# Beta-glucosidase 28 (BGLU28) in Oryza sativa

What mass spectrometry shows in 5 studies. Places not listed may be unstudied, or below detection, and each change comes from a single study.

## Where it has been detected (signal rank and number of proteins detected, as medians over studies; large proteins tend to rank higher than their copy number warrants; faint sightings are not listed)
shoot; no. 2000 of 4300 (1 study)
shoot (Oryza sativa with Rhizoctonia solani); no. 2100 of 4300 (1 study)
leaf; no. 3200 of 6200 (3 studies, 2100 to 3500)

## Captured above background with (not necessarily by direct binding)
pull-downs from native extracts of 2-week-old rice seedlings | pull-down from GPX1-overexpressing line vs wild type | 9.2-fold (n=3)